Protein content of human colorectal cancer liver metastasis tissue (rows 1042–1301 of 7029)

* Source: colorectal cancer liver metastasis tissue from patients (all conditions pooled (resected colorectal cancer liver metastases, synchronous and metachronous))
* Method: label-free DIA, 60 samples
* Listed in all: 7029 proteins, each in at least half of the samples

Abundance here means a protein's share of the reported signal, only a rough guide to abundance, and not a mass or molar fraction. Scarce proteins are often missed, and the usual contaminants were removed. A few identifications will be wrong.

Rank	Gene	Protein name	Amount (%)
1042	PRPS2/PRPS1L1/PRPS1	Ribose-phosphate pyrophosphokinase 2	0.017
1043	NOP56	Nucleolar protein 56	0.017
1044	GALK1	Galactokinase	0.017
1045	PGAM5	Serine/threonine-protein phosphatase PGAM5, mitochondrial	0.017
1046	BZW1	eIF5-mimic protein 2	0.017
1047	C1S	Complement C1s subcomponent	0.017
1048	RAB21	Ras-related protein Rab-21	0.017
1049	DDAH2	Putative hydrolase DDAH2	0.017
1050	DNPH1	5-hydroxymethyl-dUMP N-hydrolase	0.017
1051	BLMH	Bleomycin hydrolase	0.017
1052	RPS27L	Ribosomal protein eS27-like	0.017
1053	VPS4B	Vacuolar protein sorting-associated protein 4B	0.017
1054	PRKAR2A	cAMP-dependent protein kinase type II-alpha regulatory subunit	0.017
1055	GNPDA1/GNPDA2	Glucosamine-6-phosphate deaminase 1	0.017
1056	TUBB4A	Tubulin beta-4A chain	0.017
1057	C1R	Complement C1r subcomponent	0.017
1058	TBCA	Tubulin-specific chaperone A	0.017
1059	KRAS	GTPase KRas	0.017
1060	CES1P1	Putative inactive carboxylesterase 4	0.017
1061	CEACAM1	Cell adhesion molecule CEACAM1	0.017
1062	EMD	Emerin	0.017
1063	WARS1	Tryptophan--tRNA ligase, cytoplasmic	0.017
1064	SPCS3	Signal peptidase complex subunit 3	0.017
1065	RSL1D1	Ribosomal L1 domain-containing protein 1	0.017
1066	PHGDH	D-3-phosphoglycerate dehydrogenase	0.017
1067	ASL	Argininosuccinate lyase	0.017
1068	DDX21	Nucleolar RNA helicase 2	0.017
1069	CYBB	NADPH oxidase 2	0.017
1070	FDPS	Farnesyl pyrophosphate synthase	0.017
1071	TPT1	TPT1-like protein	0.017
1072	CTSH	Pro-cathepsin H	0.017
1073	PDAP1	28 kDa heat- and acid-stable phosphoprotein	0.017
1074	NUTF2	Nuclear transport factor 2	0.017
1075	SRRM2	Serine/arginine repetitive matrix protein 2	0.017
1076	TMED5	Transmembrane emp24 domain-containing protein 5	0.017
1077	USP14	Ubiquitin carboxyl-terminal hydrolase 14	0.017
1078	HEXA	Beta-hexosaminidase subunit alpha	0.017
1079	MAPK1	Mitogen-activated protein kinase 1	0.017
1080	CD44	CD44 antigen	0.017
1081	P0DOX7	Immunoglobulin kappa light chain	0.017
1082	GPA33	Cell surface A33 antigen	0.017
1083	PSMB2	Proteasome subunit beta type-2	0.017
1084	EIF1AX/EIF1AY	Eukaryotic translation initiation factor 1A, X-chromosomal	0.017
1085	GARS1	Glycine--tRNA ligase	0.016
1086	GUSB	Beta-glucuronidase	0.016
1087	F11R	Junctional adhesion molecule A	0.016
1088	ERAP1	Endoplasmic reticulum aminopeptidase 1	0.016
1089	RTCB	RNA-splicing ligase RtcB homolog	0.016
1090	IFITM3/IFITM1/IFITM2	Interferon-induced transmembrane protein 3	0.016
1091	MAPRE1	Microtubule-associated protein RP/EB family member 1	0.016
1092	CAMP	Cathelicidin antimicrobial peptide	0.016
1093	DCTN2	Dynactin subunit 2	0.016
1094	NUDT21	Cleavage and polyadenylation specificity factor subunit 5	0.016
1095	MYLK	Myosin light chain kinase, smooth muscle	0.016
1096	PLTP	Phospholipid transfer protein	0.016
1097	HDLBP	Vigilin	0.016
1098	BLVRA	Biliverdin reductase A	0.016
1099	RBM12B	RNA-binding protein 12B	0.016
1100	HMGB3	High mobility group protein B3	0.016
1101	COL4A5/COL4A1	Collagen alpha-5(IV) chain	0.016
1102	RBM14	RNA-binding protein 14	0.016
1103	CAST	Calpastatin	0.016
1104	SFN	14-3-3 protein sigma	0.016
1105	NIBAN2	Protein Niban 2	0.016
1106	MTPN	Myotrophin	0.016
1107	FKBP3	Peptidyl-prolyl cis-trans isomerase FKBP3	0.016
1108	F13A1	Coagulation factor XIII A chain	0.016
1109	NDUFB11	NADH dehydrogenase [ubiquinone] 1 beta subcomplex subunit 11, mitochondrial	0.016
1110	PCNA	Proliferating cell nuclear antigen	0.016
1111	TM9SF2	Transmembrane 9 superfamily member 2	0.016
1112	IQGAP2	Ras GTPase-activating-like protein IQGAP2	0.016
1113	PLS1	Plastin-1	0.016
1114	GRB2	Growth factor receptor-bound protein 2	0.016
1115	ADK	Adenosine kinase	0.016
1116	USO1	General vesicular transport factor p115	0.016
1117	PSMD7	26S proteasome non-ATPase regulatory subunit 7	0.016
1118	EHHADH	Peroxisomal bifunctional enzyme	0.016
1119	ACLY	ATP-citrate synthase	0.016
1120	HNRNPH2	Heterogeneous nuclear ribonucleoprotein H2	0.016
1121	GLRX	Glutaredoxin-1	0.016
1122	PYGL	Glycogen phosphorylase, liver form	0.016
1123	RPRD1B	Regulation of nuclear pre-mRNA domain-containing protein 1B	0.016
1124	P4HA1	Prolyl 4-hydroxylase subunit alpha-1	0.016
1125	MYO1D	Unconventional myosin-Id	0.016
1126	MCCC2	Methylcrotonoyl-CoA carboxylase beta chain, mitochondrial	0.016
1127	NDUFS2	NADH dehydrogenase [ubiquinone] iron-sulfur protein 2, mitochondrial	0.016
1128	SAMM50	Sorting and assembly machinery component 50 homolog	0.016
1129	ABHD11	sn-1-specific diacylglycerol lipase ABHD11	0.016
1130	TM9SF4	Transmembrane 9 superfamily member 4	0.016
1131	LONP1	Lon protease homolog, mitochondrial	0.016
1132	PCYOX1	Prenylcysteine oxidase 1	0.016
1133	RALB/RALA	Ras-related protein Ral-B	0.016
1134	NSFL1C	NSFL1 cofactor p47	0.016
1135	MYO1C	Unconventional myosin-Ic	0.016
1136	SNX3	Sorting nexin-3	0.016
1137	RBP4	Retinol-binding protein 4	0.016
1138	TARDBP	TAR DNA-binding protein 43	0.016
1139	IMPDH2	Inosine-5'-monophosphate dehydrogenase 2	0.016
1140	ALYREF	THO complex subunit 4	0.016
1141	POTEI/POTEF/POTEE/…	POTE ankyrin domain family member I	0.016
1142	STBD1	Starch-binding domain-containing protein 1	0.016
1143	RPS15	Small ribosomal subunit protein uS19	0.016
1144	ITGAM	Integrin alpha-M	0.016
1145	FKBP4	Peptidyl-prolyl cis-trans isomerase FKBP4	0.016
1146	EPPK1	Epiplakin	0.016
1147	LIMS1	LIM and senescent cell antigen-like-containing domain protein 1	0.016
1148	CIRBP	Cold-inducible RNA-binding protein	0.016
1149	TBXAS1	Thromboxane-A synthase	0.016
1150	PMM2	Phosphomannomutase 2	0.016
1151	EIF3F	Eukaryotic translation initiation factor 3 subunit F	0.016
1152	QPRT	Nicotinate-nucleotide pyrophosphorylase [carboxylating]	0.016
1153	NUCKS1	Nuclear ubiquitous casein and cyclin-dependent kinase substrate 1	0.016
1154	C8A	Complement component C8 alpha chain	0.016
1155	NAXE	NAD(P)H-hydrate epimerase	0.016
1156	TMTC3	Protein O-mannosyl-transferase TMTC3	0.015
1157	HSD17B8	(3R)-3-hydroxyacyl-CoA dehydrogenase	0.015
1158	PTPA	Serine/threonine-protein phosphatase 2A activator	0.015
1159	AKR7A3	Aldo-keto reductase family 7 member A3	0.015
1160	LMCD1	LIM and cysteine-rich domains protein 1	0.015
1161	SNRPA1	U2 small nuclear ribonucleoprotein A'	0.015
1162	FUCA1	Tissue alpha-L-fucosidase	0.015
1163	LXN	Latexin	0.015
1164	PLP2	Proteolipid protein 2	0.015
1165	PC	Pyruvate carboxylase, mitochondrial	0.015
1166	DYNLRB1	Dynein light chain roadblock-type 1	0.015
1167	THAP4	Peroxynitrite isomerase THAP4	0.015
1168	ACOT1/ACOT2	Acyl-coenzyme A thioesterase 1	0.015
1169	MYADM	Myeloid-associated differentiation marker	0.015
1170	PCCA	Propionyl-CoA carboxylase alpha chain, mitochondrial	0.015
1171	ACOX1	Peroxisomal acyl-coenzyme A oxidase 1	0.015
1172	CYP27A1	Sterol 26-hydroxylase, mitochondrial	0.015
1173	TMSB4X	Thymosin beta-4	0.015
1174	ELOC	Elongin-C	0.015
1175	DPP7	Dipeptidyl peptidase 2	0.015
1176	SERPIND1	Heparin cofactor 2	0.015
1177	FSCN1	Fascin	0.015
1178	CLTB	Clathrin light chain B	0.015
1179	EIF4A2	Eukaryotic initiation factor 4A-II	0.015
1180	SARS1	Serine--tRNA ligase, cytoplasmic	0.015
1181	AP1B1	AP-1 complex subunit beta-1	0.015
1182	PTPRC	Receptor-type tyrosine-protein phosphatase C	0.015
1183	AMACR	Alpha-methylacyl-CoA racemase	0.015
1184	COPZ1	Coatomer subunit zeta-1	0.015
1185	NDUFA10	NADH dehydrogenase [ubiquinone] 1 alpha subcomplex subunit 10, mitochondrial	0.015
1186	SOD3	Extracellular superoxide dismutase [Cu-Zn]	0.015
1187	GSDMD	Gasdermin-D	0.015
1188	ATP5ME	ATP synthase F(0) complex subunit e, mitochondrial	0.015
1189	DDB1	DNA damage-binding protein 1	0.015
1190	NID2	Nidogen-2	0.015
1191	PLOD3	Multifunctional procollagen lysine hydroxylase and glycosyltransferase LH3	0.015
1192	NKTR	NK-tumor recognition protein	0.015
1193	DNAJA3	DnaJ homolog subfamily A member 3, mitochondrial	0.015
1194	ARPC5L	Actin-related protein 2/3 complex subunit 5-like protein	0.015
1195	ZNF207	BUB3-interacting and GLEBS motif-containing protein ZNF207	0.015
1196	SNRNP200	U5 small nuclear ribonucleoprotein 200 kDa helicase	0.015
1197	PSMC4	26S proteasome regulatory subunit 6B	0.015
1198	ATP1B3	Sodium/potassium-transporting ATPase subunit beta-3	0.015
1199	IGFALS	Insulin-like growth factor-binding protein complex acid labile subunit	0.015
1200	HPRT1	Hypoxanthine-guanine phosphoribosyltransferase	0.015
1201	APOC3	Apolipoprotein C-III	0.014
1202	EFTUD2	116 kDa U5 small nuclear ribonucleoprotein component	0.014
1203	AIP	AH receptor-interacting protein	0.014
1204	PDCD6	Programmed cell death protein 6	0.014
1205	CBX3	Chromobox protein homolog 3	0.014
1206	TMBIM1	Protein lifeguard 3	0.014
1207	NDUFA9	NADH dehydrogenase [ubiquinone] 1 alpha subcomplex subunit 9, mitochondrial	0.014
1208	KPNA4	Importin subunit alpha-3	0.014
1209	SULT2A1	Sulfotransferase 2A1	0.014
1210	PCCB	Propionyl-CoA carboxylase beta chain, mitochondrial	0.014
1211	FHL1	Four and a half LIM domains protein 1	0.014
1212	SLC12A2	Solute carrier family 12 member 2	0.014
1213	IGKV1-27/IGKV1-9/IGKV1-8	Immunoglobulin kappa variable 1-27	0.014
1214	FARSA	Phenylalanine--tRNA ligase alpha subunit	0.014
1215	LBP	Lipopolysaccharide-binding protein	0.014
1216	TINAGL1	Tubulointerstitial nephritis antigen-like	0.014
1217	TNS1	Tensin-1	0.014
1218	PSMD3	26S proteasome non-ATPase regulatory subunit 3	0.014
1219	NDUFV2	NADH dehydrogenase [ubiquinone] flavoprotein 2, mitochondrial	0.014
1220	TPSB2/TPSAB1	Tryptase beta-2	0.014
1221	SEC24C	Protein transport protein Sec24C	0.014
1222	ACO1	Cytoplasmic aconitate hydratase	0.014
1223	PFN2	Profilin-2	0.014
1224	UFD1	Ubiquitin recognition factor in ER-associated degradation protein 1	0.014
1225	ITGA6	Integrin alpha-6	0.014
1226	TRA2A	Transformer-2 protein homolog alpha	0.014
1227	LSP1	Lymphocyte-specific protein 1	0.014
1228	G3BP1	Ras GTPase-activating protein-binding protein 1	0.014
1229	EIF2S2	Eukaryotic translation initiation factor 2 subunit 2	0.014
1230	CORO7	Coronin-7	0.014
1231	AP2M1	AP-2 complex subunit mu	0.014
1232	IGFBP7	Insulin-like growth factor-binding protein 7	0.014
1233	EMC1	ER membrane protein complex subunit 1	0.014
1234	PYCR1	Pyrroline-5-carboxylate reductase 1, mitochondrial	0.014
1235	PSMD12	26S proteasome non-ATPase regulatory subunit 12	0.014
1236	GLRX3	Glutaredoxin-3	0.014
1237	C7	Complement component C7	0.014
1238	MAT2B	Methionine adenosyltransferase 2 subunit beta	0.014
1239	ACY1	Aminoacylase-1	0.014
1240	RDH11	Retinol dehydrogenase 11	0.014
1241	GART	Trifunctional purine biosynthetic protein adenosine-3	0.014
1242	GPD2	Glycerol-3-phosphate dehydrogenase, mitochondrial	0.014
1243	PSMB8	Proteasome subunit beta type-8	0.014
1244	PKP3	Plakophilin-3	0.014
1245	U2AF1	Splicing factor U2AF 35 kDa subunit	0.014
1246	UBA2	SUMO-activating enzyme subunit 2	0.014
1247	FMO3	Flavin-containing monooxygenase 3	0.014
1248	GLIPR2	Golgi-associated plant pathogenesis-related protein 1	0.014
1249	NME3	Nucleoside diphosphate kinase 3	0.014
1250	EIF3K	Eukaryotic translation initiation factor 3 subunit K	0.014
1251	GNAS	Guanine nucleotide-binding protein G(s) subunit alpha isoforms XLas	0.014
1252	TFRC	Transferrin receptor protein 1	0.014
1253	MYL3/MYL1	Myosin light chain 3	0.014
1254	API5	Apoptosis inhibitor 5	0.014
1255	PSMD1	26S proteasome non-ATPase regulatory subunit 1	0.014
1256	ARF5	ADP-ribosylation factor 5	0.014
1257	DPM1	Dolichol-phosphate mannosyltransferase subunit 1	0.014
1258	UBQLN1	Ubiquilin-1	0.014
1259	REEP5	Receptor expression-enhancing protein 5	0.014
1260	NUDC	Nuclear migration protein nudC	0.014
1261	GHITM	Growth hormone-inducible transmembrane protein	0.014
1262	SUPT16H	FACT complex subunit SPT16	0.014
1263	TMEM43	Transmembrane protein 43	0.014
1264	CTSA	Lysosomal protective protein	0.014
1265	PSMD2	26S proteasome non-ATPase regulatory subunit 2	0.014
1266	DPEP1	Dipeptidase 1	0.014
1267	UGT1A6	UDP-glucuronosyltransferase 1A6	0.014
1268	PSMC1	26S proteasome regulatory subunit 4	0.014
1269	UCHL3	Ubiquitin carboxyl-terminal hydrolase isozyme L3	0.013
1270	ACOT9	Acyl-coenzyme A thioesterase 9, mitochondrial	0.013
1271	NDUFB10	NADH dehydrogenase [ubiquinone] 1 beta subcomplex subunit 10	0.013
1272	PPT1	Palmitoyl-protein thioesterase 1	0.013
1273	EIF3H	Eukaryotic translation initiation factor 3 subunit H	0.013
1274	AFM	Afamin	0.013
1275	SF3B2	Splicing factor 3B subunit 2	0.013
1276	WDR11	WD repeat-containing protein 11	0.013
1277	PABPN1/PABPN1L	Polyadenylate-binding protein 2	0.013
1278	TMOD3	Tropomodulin-3	0.013
1279	PON3	Serum paraoxonase/lactonase 3	0.013
1280	NUP93	Nuclear pore complex protein Nup93	0.013
1281	ABCB6	ATP-binding cassette sub-family B member 6	0.013
1282	NQO2	Ribosyldihydronicotinamide dehydrogenase [quinone]	0.013
1283	CRIP2	Cysteine-rich protein 2	0.013
1284	F9	Coagulation factor IX	0.013
1285	ESYT1	Extended synaptotagmin-1	0.013
1286	OTC	Ornithine transcarbamylase, mitochondrial	0.013
1287	FARSB	Phenylalanine--tRNA ligase beta subunit	0.013
1288	ARL1	ADP-ribosylation factor-like protein 1	0.013
1289	LUC7L2	Putative RNA-binding protein Luc7-like 2	0.013
1290	CEPT1	Choline/ethanolaminephosphotransferase 1	0.013
1291	CRKL	Crk-like protein	0.013
1292	IPO7	Importin-7	0.013
1293	EIF3CL/EIF3C	Eukaryotic translation initiation factor 3 subunit C-like protein	0.013
1294	CHCHD3	MICOS complex subunit MIC19	0.013
1295	LAMTOR3	Ragulator complex protein LAMTOR3	0.013
1296	PCMT1	Protein-L-isoaspartate(D-aspartate) O-methyltransferase	0.013
1297	RRAS	Ras-related protein R-Ras	0.013
1298	GAR1	H/ACA ribonucleoprotein complex subunit 1	0.013
1299	PSMB7	Proteasome subunit beta type-7	0.013
1300	MAOB	Amine oxidase [flavin-containing] B	0.013
1301	BASP1	Brain acid soluble protein 1	0.013